Title: Proteome of patient-derived human urothelial bladder cancer cells grown in 2D culture (1 to 372 of 3721)

Cells derived from a patient's urothelial (transitional cell) bladder carcinoma were grown as a conventional flat monolayer on plastic, detached and lysed whole for label-free proteomics. This monolayer culture served as the reference against which tumoroids grown in engineered 3D hydrogel microcavities were compared.

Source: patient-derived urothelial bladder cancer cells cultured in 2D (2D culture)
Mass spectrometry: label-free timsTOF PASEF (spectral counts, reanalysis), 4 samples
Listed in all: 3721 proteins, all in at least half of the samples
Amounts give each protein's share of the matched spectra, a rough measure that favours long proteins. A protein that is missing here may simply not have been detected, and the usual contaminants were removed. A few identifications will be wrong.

rank	gene	accession	share (ppm)
1	PLEC	Q15149	9700
2	AHNAK	Q09666	6000
3	MYH9	P35579	5900
4	DYNC1H1	Q14204	5400
5	FLNA	P21333	4300
6	SPTAN1	Q13813	4200
7	PRKDC	P78527	4200
8	FLNB	O75369	3700
9	CLTC	Q00610	3400
10	SPTBN1	Q01082	3200
11	ACTN4	O43707	3200
12	HSP90B1	P14625	2800
13	FASN	P49327	2700
14	KRT8	P05787	2500
15	HSPD1	P10809	2500
16	MYOF	Q9NZM1	2400
17	LMNA	P02545	2300
18	HSP90AA1	P07900	2300
19	HSPA8	P11142	2200
20	EPPK1	P58107	2200
21	HSPA5	P11021	2200
22	VCP	P55072	2200
23	XRCC6	P12956	2100
24	TPR	P12270	2000
25	GCN1	Q92616	1900
26	PDIA4	P13667	1900
27	LRPPRC	P42704	1900
28	SNRNP200	O75643	1900
29	RRBP1	Q9P2E9	1900
30	EEF2	P13639	1900
31	MSN	P26038	1900
32	PRPF8	Q6P2Q9	1900
33	PKM	P14618	1800
34	TLN1	Q9Y490	1800
35	ATP5F1B	P06576	1800
36	HNRNPM	P52272	1700
37	ITGB4	P16144	1700
38	GANAB	Q14697	1700
39	NPEPPS	P55786	1700
40	ACTN1	P12814	1700
41	HSPA9	P38646	1600
42	GAPDH	P04406	1600
43	IQGAP1	P46940	1600
44	ANXA2	P07355	1600
45	G6PD	P11413	1600
46	PDIA3	P30101	1500
47	ENO1	P06733	1500
48	KRT19	P08727	1500
49	ACO2	Q99798	1500
50	MYH14	Q7Z406	1500
51	TKT	P29401	1500
52	CCT8	P50990	1500
53	DHX9	Q08211	1500
54	EPRS1	P07814	1500
55	HSPA4	P34932	1500
56	PYGL	P06737	1500
57	CCT2	P78371	1500
58	LMNB1	P20700	1400
59	KTN1	Q86UP2	1400
60	HNRNPA2B1	P22626	1400
61	KRT7	P08729	1400
62	HSPA1A	P0DMV8	1400
63	ACTB	P60709	1400
64	GPI	P06744	1400
65	ATP2A2	P16615	1400
66	IMMT	Q16891	1400
67	TUBA1C	Q9BQE3	1400
68	P4HB	P07237	1400
69	STIP1	P31948	1400
70	CES1	P23141	1400
71	VCL	P18206	1400
72	HSP90AB1	P08238	1300
73	ILF3	Q12906	1300
74	DPP3	Q9NY33	1300
75	ACLY	P53396	1300
76	CKAP4	Q07065	1300
77	CCT5	P48643	1300
78	COPA	P53621	1300
79	EIF3A	Q14152	1300
80	KIF5B	P33176	1300
81	MTHFD1	P11586	1200
82	PFKP	Q01813	1200
83	PLS3	P13797	1200
84	C3	P01024	1200
85	CSE1L	P55060	1200
86	PGK1	P00558	1200
87	PDCD6IP	Q8WUM4	1200
88	SF3B1	O75533	1200
89	CCT3	P49368	1200
90	CAND1	Q86VP6	1200
91	HDLBP	Q00341	1200
92	GPD2	P43304	1200
93	CANX	P27824	1200
94	SND1	Q7KZF4	1200
95	EIF4A1	P60842	1200
96	ATP1A1	P05023	1200
97	TOP2A	P11388	1200
98	DDX21	Q9NR30	1200
99	HADHA	P40939	1100
100	HSPH1	Q92598	1100
101	NCL	P19338	1100
102	ATIC	P31939	1100
103	WDR1	O75083	1100
104	HUWE1	Q7Z6Z7	1100
105	STAT1	P42224	1100
106	CHD4	Q14839	1100
107	RPN1	P04843	1100
108	AKR1C3	P42330	1100
109	PYGB	P11216	1100
110	ANXA1	P04083	1100
111	SFPQ	P23246	1100
112	DDB1	Q16531	1100
113	PSMC1	P62191	1100
114	PABPC1	P11940	1100
115	TRIM28	Q13263	1100
116	PC	P11498	1100
117	RUVBL2	Q9Y230	1100
118	HNRNPK	P61978	1100
119	RANBP2	P49792	1100
120	UBA1	P22314	1100
121	XRCC5	P13010	1000
122	GDI2	P50395	1000
123	RPS3A	P61247	1000
124	SF3B3	Q15393	1000
125	DDX5	P17844	1000
126	EIF4G1	Q04637	1000
127	ALDOA	P04075	1000
128	CCT7	Q99832	1000
129	ATP5F1A	P25705	1000
130	DHX15	O43143	1000
131	DSG2	Q14126	990
132	MATR3	P43243	990
133	NSUN2	Q08J23	990
134	PSMD2	Q13200	990
135	HYOU1	Q9Y4L1	990
136	PSMC3	P17980	980
137	DDX60	Q8IY21	980
138	HNRNPU	Q00839	960
139	SSB	P05455	960
140	MARS1	P56192	960
141	SLC3A2	P08195	960
142	CS	O75390	960
143	PGD	P52209	960
144	IDE	P14735	960
145	UGGT1	Q9NYU2	960
146	HADHB	P55084	960
147	KPNB1	Q14974	960
148	EIF3B	P55884	960
149	PSMC2	P35998	960
150	RPL3	P39023	960
151	TXNRD1	Q16881	950
152	TPM4	P67936	940
153	LTA4H	P09960	940
154	IDH1	O75874	940
155	UBR4	Q5T4S7	940
156	YWHAE	P62258	940
157	NAMPT	P43490	940
158	SHMT2	P34897	930
159	PGM2	Q96G03	930
160	LDHA	P00338	930
161	AHCY	P23526	930
162	P4HA1	P13674	920
163	STAT3	P40763	910
164	COPB1	P53618	910
165	RARS1	P54136	910
166	PGM1	P36871	910
167	TUBB	P07437	910
168	FKBP4	Q02790	910
169	USP5	P45974	910
170	DARS1	P14868	910
171	TOP1	P11387	910
172	HK1	P19367	910
173	IARS1	P41252	900
174	KRT18	P05783	890
175	DSP	P15924	890
176	RPL4	P36578	890
177	AKR1B10	O60218	890
178	PITRM1	Q5JRX3	890
179	LCP1	P13796	890
180	DDX3X	O00571	890
181	GART	P22102	880
182	GLUD1	P00367	880
183	XPO1	O14980	870
184	FSCN1	Q16658	870
185	BCAP31	P51572	870
186	ALDH1A3	P47895	870
187	TARS1	P26639	870
188	ACSL3	O95573	870
189	MYO6	Q9UM54	860
190	HNRNPA1	P09651	860
191	QARS1	P47897	860
192	FUBP1	Q96AE4	860
193	SF3B2	Q13435	860
194	ITGA6	P23229	850
195	MAP4	P27816	850
196	PSMD1	Q99460	850
197	S100A9	P06702	850
198	NNT	Q13423	850
199	PSMD3	O43242	850
200	HNRNPR	O43390	840
201	CTNNA1	P35221	840
202	TUFM	P49411	840
203	EIF4A3	P38919	840
204	PRDX6	P30041	840
205	UGDH	O60701	830
206	NSFL1C	Q9UNZ2	830
207	NASP	P49321	830
208	NONO	Q15233	830
209	HSD17B4	P51659	830
210	EEA1	Q15075	820
211	EIF5B	O60841	820
212	PDLIM1	O00151	820
213	VARS1	P26640	820
214	H4C1	P62805	820
215	AKR1B1	P15121	820
216	EIF2S1	P05198	820
217	CAD	P27708	820
218	PSMC5	P62195	820
219	PSMD11	O00231	820
220	SYNCRIP	O60506	820
221	TGM2	P21980	820
222	IMPDH2	P12268	820
223	AARS1	P49588	800
224	TRAP1	Q12931	800
225	TFRC	P02786	800
226	COPB2	P35606	800
227	PRDX1	Q06830	800
228	NUCB1	Q02818	800
229	TAGLN2	P37802	800
230	OGDH	Q02218	800
231	KHSRP	Q92945	800
232	NPM1	P06748	800
233	UPF1	Q92900	800
234	PGAM1	P18669	790
235	PRKCSH	P14314	790
236	SFN	P31947	790
237	NUP155	O75694	790
238	APMAP	Q9HDC9	790
239	EZR	P15311	790
240	AP1B1	Q10567	790
241	RPSA	P08865	780
242	KARS1	Q15046	780
243	NOP56	O00567	780
244	LDHB	P07195	780
245	RPL6	Q02878	770
246	CCT4	P50991	770
247	MCM7	P33993	770
248	RUVBL1	Q9Y265	770
249	ITGA2	P17301	770
250	IPO5	O00410	770
251	ACTR2	P61160	760
252	EIF3C	Q99613	760
253	HNRNPL	P14866	760
254	ARCN1	P48444	760
255	ERO1A	Q96HE7	760
256	GMPS	P49915	760
257	JUP	P14923	760
258	CAPN1	P07384	760
259	SRRM2	Q9UQ35	760
260	OAT	P04181	750
261	PTBP1	P26599	750
262	MKI67	P46013	750
263	DDX1	Q92499	750
264	PFKL	P17858	750
265	SQOR	Q9Y6N5	750
266	SF3A1	Q15459	750
267	TMPO	P42166	740
268	EIF2S2	P20042	740
269	AKR1C2	P52895	740
270	BASP1	P80723	740
271	SERPINB1	P30740	740
272	SEPTIN9	Q9UHD8	740
273	CAP1	Q01518	730
274	RPL7	P18124	730
275	NSF	P46459	730
276	NDUFS1	P28331	730
277	LAMB3	Q13751	730
278	SPTBN2	O15020	730
279	PSMC4	P43686	730
280	PSME1	Q06323	730
281	EPHX1	P07099	730
282	EEF1A2	Q05639	730
283	RPS3	P23396	730
284	NOP58	Q9Y2X3	730
285	PARP1	P09874	730
286	EIF3L	Q9Y262	720
287	CTSD	P07339	720
288	TCP1	P17987	720
289	CNOT1	A5YKK6	720
290	ERMP1	Q7Z2K6	720
291	MCM2	P49736	720
292	ATAD3A	Q9NVI7	720
293	HNRNPH1	P31943	720
294	LIMA1	Q9UHB6	720
295	ASPH	Q12797	720
296	PSMD12	O00232	720
297	LARS1	Q9P2J5	710
298	EMC1	Q8N766	710
299	RPS4X	P62701	710
300	NOMO3	P69849	710
301	GOT2	P00505	710
302	YWHAB	P31946	710
303	ZNF185	O15231	710
304	SUPT16H	Q9Y5B9	700
305	MVP	Q14764	700
306	CYB5R3	P00387	700
307	NUDC	Q9Y266	700
308	LMNB2	Q03252	690
309	STAU1	O95793	690
310	MAPRE1	Q15691	690
311	TWF1	Q12792	690
312	VDAC1	P21796	690
313	STRAP	Q9Y3F4	680
314	ESYT1	Q9BSJ8	680
315	ALCAM	Q13740	680
316	SMARCA5	O60264	680
317	GSR	P00390	680
318	ITGA3	P26006	680
319	ALDH2	P05091	680
320	ADAR	P55265	680
321	VPS35	Q96QK1	670
322	DDX17	Q92841	670
323	KLC1	Q07866	670
324	MYBBP1A	Q9BQG0	670
325	MCM3	P25205	670
326	IARS2	Q9NSE4	670
327	ITGB1	P05556	670
328	CAST	P20810	670
329	EIF3E	P60228	660
330	LMAN1	P49257	660
331	USP7	Q93009	660
332	AHSA1	O95433	660
333	XRN2	Q9H0D6	660
334	RPLP0	P05388	660
335	CTTN	Q14247	660
336	ZC3HAV1	Q7Z2W4	660
337	ARPC2	O15144	650
338	PREP	P48147	650
339	FH	P07954	650
340	HNRNPUL1	Q9BUJ2	650
341	UQCRC1	P31930	650
342	CALU	O43852	650
343	POLR2B	P30876	650
344	CALR	P27797	650
345	CUL2	Q13617	640
346	GSS	P48637	640
347	RPN2	P04844	640
348	HSPB1	P04792	640
349	CALM1	P0DP23	640
350	HNRNPUL2	Q1KMD3	640
351	EPHA2	P29317	630
352	USP14	P54578	630
353	ANXA3	P12429	630
354	DHX30	Q7L2E3	630
355	PPIA	P62937	630
356	PHB1	P35232	630
357	PTGR1	Q14914	630
358	PABPC4	Q13310	630
359	MYH10	P35580	630
360	PPIB	P23284	630
361	RAB14	P61106	630
362	CSDE1	O75534	630
363	EIF4G2	P78344	630
364	DCTN1	Q14203	630
365	G3BP1	Q13283	630
366	MYO1B	O43795	630
367	AIFM1	O95831	620
368	PTGS2	P35354	620
369	PNPT1	Q8TCS8	620
370	YWHAZ	P63104	620
371	OXCT1	P55809	620
372	TMED10	P49755	620

Cytoskeletal and cell-adhesion proteins lead the list, including plectin, filamins, spectrins, non-muscle myosins and the simple-epithelial keratins 8 and 19 expected of urothelial carcinoma. Because the values are spectrum counts, which grow with protein length, very large proteins such as plectin, AHNAK and dynein heavy chain rank higher than their molar abundance alone would place them.